## QPT, Nicotinate-nucleotide pyrophosphorylase [carboxylating], chloroplastic in Arabidopsis thaliana [Q9ZU32]

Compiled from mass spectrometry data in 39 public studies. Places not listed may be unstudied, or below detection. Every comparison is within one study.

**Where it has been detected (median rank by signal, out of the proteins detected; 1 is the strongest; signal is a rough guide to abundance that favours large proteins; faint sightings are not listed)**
* cultured cells: #1000 of 3500 (3 studies, 780 to 1300)
* leaf epidermis (Arabidopsis thaliana with Fusarium graminearum): #1100 of 3600 (1 study)
* root: #1500 of 5700 (6 studies, 560 to 2000)
* cell suspension culture: #1400 of 4800 (1 study)
* seed: #2100 of 7800 (1 study)
* leaf epidermis: #1500 of 3700 (1 study)
* whole plant: #1900 of 4600 (5 studies, 1300 to 4900)
* shoot: #2200 of 6000 (3 studies, 880 to 2600)
* leaf: #1600 of 3000 (5 studies, 1200 to 2200)
* rosette: #2000 of 3100 (4 studies, 1000 to 3000)
* seedling: #2500 of 4900 (11 studies, middle half 1400 to 2700)

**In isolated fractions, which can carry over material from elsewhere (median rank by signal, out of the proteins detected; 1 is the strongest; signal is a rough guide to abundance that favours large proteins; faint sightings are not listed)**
* cell suspension culture, soluble fraction: #590 of 6000 (1 study)
* hypocotyl, cytosol: #510 of 1700 (1 study)

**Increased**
* 150 mM NaCl for 2 days vs untreated, in Col-0 — seedlings of Arabidopsis thaliana Col-0 — 3.3× (n=3)

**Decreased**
* imbibed (48 h) vs after-ripened seeds, monosomal fraction — seeds of Arabidopsis thaliana accession Cvi-0 — 1.8× (n=3)